Title: Mus musculus Prg3 – Proteoglycan 3 [Q9JL95]

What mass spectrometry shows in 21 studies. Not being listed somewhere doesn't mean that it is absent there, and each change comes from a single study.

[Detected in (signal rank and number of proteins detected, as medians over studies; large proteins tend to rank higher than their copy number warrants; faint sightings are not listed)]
lineage-negative bone marrow cells; rank 430 of 4000 (1 study)
blood myeloid cells; rank 550 of 6000 (1 study)
bone marrow; rank 960 of 5700 (2 studies, 690 to 1200)
splenic red pulp macrophages; rank 1700 of 6400 (1 study)
lung neutrophils; rank 1800 of 3800 (1 study)
jejunum; rank 2600 of 7600 (2 studies, 1500 to 3600)
calvaria; rank 2200 of 4600 (1 study)
colon; rank 2100 of 3300 (2 studies, 2000 to 2100)
preosteoclasts; rank 2800 of 5600 (1 study)
liver-recruited macrophages; rank 2700 of 4600 (1 study)
spleen; rank 4100 of 8300 (3 studies, 3000 to 6000)
forearm bone; rank 3800 of 6400 (1 study)
peritoneal macrophages; rank 4200 of 6800 (1 study)
pelvis; rank 4000 of 6100 (1 study)
intestine; rank 5500 of 8000 (1 study)
spinal cord macrophages; rank 5600 of 8400 (1 study)

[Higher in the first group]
decellularized extracellular matrix of colon from mice; DSS colitis day 10 vs healthy: 2.5x (n=5)
liver of mice; CDAHFD vs regular chow: 1.8x (n=6)
spleen of C57BL/6J mice; 4 weeks vs 1 week of age: 2.8x (n=10)

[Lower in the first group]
bone marrow-derived macrophages differentiated in vitro with M-CSF from C57BL/6J mice; LPS (10 ng/ml, 24 h) vs untreated: 1.6x (n=4)
back skin of adult mice; imiquimod with vehicle gel vs vehicle gel only: 2.1x (n=6)